# Bpnt1, 3'(2'),5'-bisphosphate nucleotidase 1, Rattus norvegicus [Q9Z1N4]

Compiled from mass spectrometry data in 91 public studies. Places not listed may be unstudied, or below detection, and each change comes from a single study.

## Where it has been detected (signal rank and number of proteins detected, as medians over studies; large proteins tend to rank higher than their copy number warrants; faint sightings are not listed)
• medial prefrontal cortex | rank 590 of 4500 (1 study)
• left ventricle | rank 750 of 5400 (1 study)
• RCS cells | rank 650 of 3400 (1 study)
• lateral septum | rank 700 of 3800 (1 study)
• right ventricle | rank 640 of 3200 (2 studies, 530 to 750)
• nucleus accumbens | rank 910 of 5900 (2 studies, 830 to 980)
• hippocampus | rank 770 of 4200 (8 studies, middle half 670 to 1000)
• oligodendrocyte precursor cells | rank 700 of 3400 (1 study)
• neocortex | rank 700 of 3300 (1 study)
• spinal cord | rank 920 of 5500 (4 studies, 800 to 1100)
• medial amygdala | rank 840 of 4500 (1 study)
• testis | rank 720 of 3000 (4 studies, 490 to 820)
• PC12 cells | rank 780 of 3600 (3 studies, 450 to 880)
• cultured neuronal cells | rank 1000 of 6300 (1 study)
• heart left ventricle | rank 770 of 3300 (4 studies, 430 to 2300)
• right atrium | rank 1100 of 5700 (1 study)
• left atrium | rank 1100 of 5600 (1 study)
• brain | rank 750 of 2800 (7 studies, 300 to 1100)
• heart ventricle | rank 670 of 2100 (1 study)
• neurointermediate lobe of pituitary | rank 1200 of 7400 (2 studies, 810 to 1700)
• cortical neurons | rank 900 of 3300 (2 studies, 720 to 1100)
• urine | rank 700 of 1900 (1 study)
• frontal cortex | rank 1300 of 5800 (2 studies, 1000 to 1600)
• heart | rank 800 of 2100 (12 studies, middle half 680 to 1000)
• spermatocytes | rank 1200 of 4300 (1 study)
• visual cortex | rank 770 of 1900 (1 study)
• kidney tubules | rank 1400 of 5900 (1 study)
• cardiomyocytes | rank 1100 of 3500 (4 studies, 620 to 2000)
• cerebral cortex | rank 1200 of 3900 (1 study)
• kidney | rank 1200 of 4000 (6 studies, 880 to 1400)
• astrocytes | rank 1200 of 3700 (1 study)
• spermatids | rank 1400 of 4200 (1 study)
• colon | rank 890 of 1800 (1 study)
• NR8383 cells | rank 1700 of 6000 (1 study)
• glomerulus | rank 1700 of 6200 (1 study)
• ovary | rank 1100 of 2400 (1 study)
• bronchoalveolar lavage fluid | rank 750 of 1100 (1 study)
• ependymal cells | rank 780 of 1100 (1 study)
• liver | rank 1400 of 3500 (10 studies, middle half 1200 to 1600)
• trigeminal ganglion | rank 1600 of 4800 (1 study)
• spinal dorsal horn | rank 1000 of 1700 (1 study)
• submandibular gland | rank 1700 of 4700 (1 study)
• primitive heart tube | rank 2200 of 7100 (1 study)
• muscle | rank 980 of 1400 (1 study)
• cochlea | rank 1200 of 2000 (1 study)
• skeletal muscle | rank 1400 of 2600 (2 studies, 980 to 1800)
• cerebellum molecular layer | rank 2200 of 5100 (1 study)
• prostate | rank 1900 of 3900 (1 study)
• spleen | rank 1600 of 2600 (1 study)
• cerebellar white matter | rank 2300 of 4900 (1 study)
• lung | rank 2400 of 5100 (3 studies, 1700 to 2400)
• heart primordium | rank 2900 of 7200 (1 study)
• atrial cardiomyocytes | rank 2200 of 4400 (1 study)
• R28 cells | rank 2500 of 4200 (1 study)
• bone marrow mesenchymal stromal cells | rank 3400 of 7300 (1 study)
• Sertoli cells | rank 2800 of 4400 (1 study)

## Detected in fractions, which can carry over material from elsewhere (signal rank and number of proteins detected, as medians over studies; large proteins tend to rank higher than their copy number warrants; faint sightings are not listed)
• prefrontal cortex, cytosol | rank 240 of 1200 (2 studies)
• cultured neuronal cells, culture medium | rank 440 of 2900 (1 study)
• outer renal cortex, depleted of abundant proteins | rank 350 of 1500 (1 study)
• juxtamedullary renal cortex, depleted of abundant proteins | rank 350 of 1500 (1 study)
• prefrontal cortex, synaptosomes | rank 430 of 1800 (1 study)
• striatum, membranes | rank 550 of 2400 (1 study)
• frontal cortex, synaptosomes | rank 920 of 6700 (1 study)

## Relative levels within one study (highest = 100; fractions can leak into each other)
• testis 100, brain 68, heart 57, kidney 48, down to lung 10
• testis 100, kidney 60, skeletal muscle 26, lung 18

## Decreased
• bile acid diet (1% w/w, 10 days) vs control diet, in colonic epithelial cells isolated from male Wistar Munich rats: 1.5× (n=5)
• Tbx18 transduction vs GFP transduction, in neonatal rat ventricular myocytes in culture: 1.4× (n=5)

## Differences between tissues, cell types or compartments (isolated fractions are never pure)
• brain vs liver, in Rattus norvegicus: 1.9× higher (n=3)
• cardiac fibroblasts vs cardiomyocytes, in Rattus norvegicus: 4.4× lower (n=3)
• kidney vs lung, in Rattus norvegicus: 5.1× higher (n=8, technical repeats)
• kidney vs liver, in Rattus norvegicus: 1.7× higher (n=3)
• left atrium vs left ventricle, in heart tissue of rats: 1.8× lower (n=3)
• liver vs brain, in Rattus norvegicus: 3.1× lower (n=8, technical repeats)
• lung vs kidney, in Rattus norvegicus: 3.5× lower (n=4)
• right atrium vs right ventricle, in heart tissue of rats: 1.5× lower (n=3)
• leg muscle vs kidney, in Rattus norvegicus: 2× lower (n=4)
• testis vs liver, both fresh frozen, in Rattus norvegicus: 3.6× higher (n=4)
• testis vs kidney, in Rattus norvegicus: 1.7× higher (n=4)
• testis vs liver, in Rattus norvegicus: 2.6× higher (n=3)